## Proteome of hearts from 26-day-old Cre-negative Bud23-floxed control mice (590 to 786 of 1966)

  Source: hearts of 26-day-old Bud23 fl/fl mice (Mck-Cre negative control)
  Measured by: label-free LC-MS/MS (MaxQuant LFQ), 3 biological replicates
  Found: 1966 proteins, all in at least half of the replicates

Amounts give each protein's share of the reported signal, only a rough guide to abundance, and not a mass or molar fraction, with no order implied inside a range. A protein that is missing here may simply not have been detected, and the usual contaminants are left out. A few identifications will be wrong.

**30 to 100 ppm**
Mitochondrial potassium channel ATP-binding subunit (Abcb8); sn-1-specific diacylglycerol lipase ABHD11 (Abhd11); Cytoplasmic aconitate hydratase (Aco1); Acyl-coenzyme A thioesterase 9, mitochondrial (Acot9/Acot10); Alpha-centractin (Actr1a); Actin-related protein 2 (Actr2); Hydroxyacid-oxoacid transhydrogenase, mitochondrial (Adhfe1); Adenosine kinase (Adk); Adenylosuccinate lyase (Adsl); AFG1-like ATPase (Afg1l); Adenosylhomocysteinase (Ahcy); Annexin A1 (Anxa1).
Annexin A3 (Anxa3); AP-1 complex subunit beta-1 (Ap1b1); AP-2 complex subunit alpha-1 (Ap2a1); Beta-2-glycoprotein 1 (Apoh); ADP-ribosylation factor 1 (Arf1/Arf3); ATPase family AAA domain-containing protein 3A (Atad3a); Bcl-2-like protein 13 (Bcl2l13); Flavin reductase (NADPH) (Blvrb); Serine hydrolase BPHL (Bphl); Carbonic anhydrase 3 (Ca3); Calumenin (Calu); Cullin-associated NEDD8-dissociated protein 1 (Cand1).
Adenylyl cyclase-associated protein 2 (Cap2); Catalase (Cat); Caveolae-associated protein 4 (Cavin4); Carbonyl reductase [NADPH] 1 (Cbr1); Clustered mitochondria protein homolog (Cluh); Cytosolic non-specific dipeptidase (Cndp2); Collagen alpha-1(IV) chain (Col4a1); Collagen alpha-2(IV) chain (Col4a2); Catechol O-methyltransferase (Comt); Coatomer subunit alpha (Copa); Ubiquinone biosynthesis O-methyltransferase, mitochondrial (Coq3); NADPH-dependent 3-demethoxyubiquinone 3-hydroxylase, mitochondrial (Coq7).
Catenin alpha-3 (Ctnna3); Catenin beta-1 (Ctnnb1); Cytochrome b5 type B (Cyb5b); Dystroglycan 1 (Dag1); Dynactin subunit 2 (Dctn2); DNA damage-binding protein 1 (Ddb1); Dolichyl-diphosphooligosaccharide--protein glycosyltransferase 48 kDa subunit (Ddost); Probable ATP-dependent RNA helicase DDX5 (Ddx5); ATP synthase subunit s, mitochondrial (Dmac2l); DnaJ homolog subfamily A member 2 (Dnaja2); DnaJ homolog subfamily A member 3, mitochondrial (Dnaja3); DnaJ homolog subfamily C member 11 (Dnajc11).
Desmoglein-2 (Dsg2); Dual specificity protein phosphatase 3 (Dusp3); Dysferlin (Dysf); Eukaryotic translation initiation factor 2 subunit 3, X-linked (Eif2s3x); Peptidyl-prolyl cis-trans isomerase FKBP1A (Fkbp1a); Filamin-B (Flnb); Ferritin heavy chain (Fth1); Trifunctional purine biosynthetic protein adenosine-3 (Gart); Vitamin D-binding protein (Gc); Glutaryl-CoA dehydrogenase, mitochondrial (Gcdh); Rab GDP dissociation inhibitor alpha (Gdi1); Elongation factor G, mitochondrial (Gfm1).
Gap junction alpha-1 protein (Gja1); Glyoxalase domain-containing protein 4 (Glod4); Glutaredoxin-3 (Glrx3); Glutathione peroxidase 1 (Gpx1); Glycogenin-1 (Gyg1); Glycogen [starch] synthase, muscle (Gys1); Histone H1.5 (H1-5); Histone H2A.V (H2az2/H2az1); Vigilin (Hdlbp); Protein-cysteine N-palmitoyltransferase HHAT-like protein (Hhatl); Hydroxymethylglutaryl-CoA lyase, mitochondrial (Hmgcl); Heterogeneous nuclear ribonucleoprotein A1 (Hnrnpa1).
Heterogeneous nuclear ribonucleoprotein A/B (Hnrnpab); Heterogeneous nuclear ribonucleoprotein F (Hnrnpf); Heterogeneous nuclear ribonucleoprotein H (Hnrnph1); Heat shock protein beta-2 (Hspb2); E3 ubiquitin-protein ligase HUWE1 (Huwe1); Ras GTPase-activating-like protein IQGAP1 (Iqgap1); Integrin alpha-7 (Itga7); Kinesin-1 heavy chain (Kif5b); Kelch-like protein 41 (Klhl41); LIM and senescent cell antigen-like-containing domain protein 1 (Lims1); Lipoprotein lipase (Lpl); Leukotriene A-4 hydrolase (Lta4h).
Acyl-protein thioesterase 1 (Lypla1); Core histone macro-H2A.1 (Macroh2a1); Amine oxidase [flavin-containing] B (Maob); Microtubule-associated protein 4 (Map4); Methylmalonyl-CoA epimerase, mitochondrial (Mcee); NADP-dependent malic enzyme (Me1); NADP-dependent malic enzyme, mitochondrial (Me3); Microfibril-associated glycoprotein 4 (Mfap4); Mitofusin-1 (Mfn1); Monoglyceride lipase (Mgll); Malonyl-CoA decarboxylase, mitochondrial (Mlycd); Large ribosomal subunit protein bL12m (Mrpl12).
Mitochondrial fission process protein 1 (Mtfp1); Murinoglobulin-1 (Mug1); Myosin-binding protein H-like (Mybphl); Myosin-7 (Myh7); Unconventional myosin-XVIIIa (Myo18a); ATP-dependent (S)-NAD(P)H-hydrate dehydratase (Naxd); NAD(P)H-hydrate epimerase (Naxe); Neutral cholesterol ester hydrolase 1 (Nceh1); Nidogen-2 (Nid2); Nebulin-related-anchoring protein (Nrap); Cytosolic 5'-nucleotidase 3A (Nt5c3a); Nuclear transport factor 2 (Nutf2).
OCIA domain-containing protein 1 (Ociad1); Proliferation-associated protein 2G4 (Pa2g4); Polyadenylate-binding protein 1 (Pabpc1); Protein kinase C and casein kinase substrate in neurons protein 2 (Pacsin2); Bifunctional phosphoribosylaminoimidazole carboxylase/phosphoribosylaminoimidazole succinocarboxamide synthetase (Paics); Pyruvate carboxylase, mitochondrial (Pc); [Pyruvate dehydrogenase (acetyl-transferring)] kinase isozyme 1, mitochondrial (Pdk1); PDZ and LIM domain protein 1 (Pdlim1); ATP-dependent 6-phosphofructokinase, liver type (Pfkl); ATP-dependent 6-phosphofructokinase, platelet type (Pfkp); 6-phosphogluconate dehydrogenase, decarboxylating (Pgd); Plasminogen (Plg).
Perilipin-3 (Plin3); Perilipin-4 (Plin4); Mitochondrial-processing peptidase subunit alpha (Pmpca); Inorganic pyrophosphatase (Ppa1); Protein phosphatase 1 regulatory subunit 12B (Ppp1r12b); Prosaposin (Psap); Proteasome subunit alpha type-1 (Psma1); Proteasome subunit alpha type-4 (Psma4); Proteasome subunit alpha type-5 (Psma5); Proteasome subunit alpha type-7 (Psma7/Psma8); 26S proteasome regulatory subunit 4 (Psmc1); 26S proteasome regulatory subunit 6A (Psmc3).
26S proteasome regulatory subunit 6B (Psmc4); 26S proteasome regulatory subunit 8 (Psmc5); 26S proteasome regulatory subunit 10B (Psmc6); 26S proteasome non-ATPase regulatory subunit 1 (Psmd1); 26S proteasome non-ATPase regulatory subunit 12 (Psmd12); 26S proteasome non-ATPase regulatory subunit 13 (Psmd13); Prostaglandin reductase 2 (Ptgr2); Dihydropteridine reductase (Qdpr); Ras-related protein Rab-10 (Rab10); Ras-related protein Rab-14 (Rab14); Ras-related protein Rab-1B (Rab1b); Ras-related protein Rab-6A (Rab6a/Rab6b).
Ras-related C3 botulinum toxin substrate 1 (Rac1/Rac2/Rac3); Arginine--tRNA ligase, cytoplasmic (Rars1); Ribonuclease inhibitor (Rnh1); Large ribosomal subunit protein uL1 (Rpl10a); Large ribosomal subunit protein uL5 (Rpl11); Large ribosomal subunit protein uL13 (Rpl13a); Large ribosomal subunit protein eL15 (Rpl15); Large ribosomal subunit protein uL22 (Rpl17); Large ribosomal subunit protein eL19 (Rpl19); Large ribosomal subunit protein eL21 (Rpl21); Large ribosomal subunit protein uL23 (Rpl23a); Large ribosomal subunit protein eL24 (Rpl24).
Large ribosomal subunit protein eL27 (Rpl27); Large ribosomal subunit protein uL29 (Rpl35); Dolichyl-diphosphooligosaccharide--protein glycosyltransferase subunit 1 (Rpn1); Dolichyl-diphosphooligosaccharide--protein glycosyltransferase subunit 2 (Rpn2); Small ribosomal subunit protein eS12 (Rps12); Small ribosomal subunit protein uS11 (Rps14); Small ribosomal subunit protein uS8 (Rps15a); Small ribosomal subunit protein eS17 (Rps17); Small ribosomal subunit protein eS24 (Rps24); Small ribosomal subunit protein eS25 (Rps25); RNA-splicing ligase RtcB homolog (Rtcb); Reticulon-2 (Rtn2).
Reticulon-4 (Rtn4); NAD(P)H oxidoreductase RTN4IP1, mitochondrial (Rtn4ip1); Small COPII coat GTPase SAR1B (Sar1b); Saccharopine dehydrogenase-like oxidoreductase (Sccpdh); Septin-2 (Septin2); Alpha-1-antitrypsin 1-1 (Serpina1a/Serpina1c); Serpin B6 (Serpinb6); Splicing factor, proline- and glutamine-rich (Sfpq); Alpha-sarcoglycan (Sgca); Beta-sarcoglycan (Sgcb); Monocarboxylate transporter 1 (Slc16a1); Solute carrier family 2, facilitated glucose transporter member 4 (Slc2a4).
Sodium/calcium exchanger 1 (Slc8a1); Striated muscle-specific serine/threonine-protein kinase (Speg); Spectrin alpha chain, erythrocytic 1 (Spta1); Hsc70-interacting protein (St13); Heterogeneous nuclear ribonucleoprotein Q (Syncrip); Mitochondrial import inner membrane translocase subunit TIM50 (Timm50); Transmembrane emp24 domain-containing protein 10 (Tmed10); Tensin-2 (Tns2); Mitochondrial import receptor subunit TOM40 homolog (Tomm40); Elongation factor Ts, mitochondrial (Tsfm); Tubulin alpha-1C chain (Tuba1c); Tubulin alpha-8 chain (Tuba8).
Tubulin beta-2B chain (Tubb2b); Ubiquitin-conjugating enzyme E2 L3 (Ube2l3); Ubiquitin carboxyl-terminal hydrolase 5 (Usp5); Vesicle-associated membrane protein-associated protein B (Vapb); 14-3-3 protein theta (Ywhaq).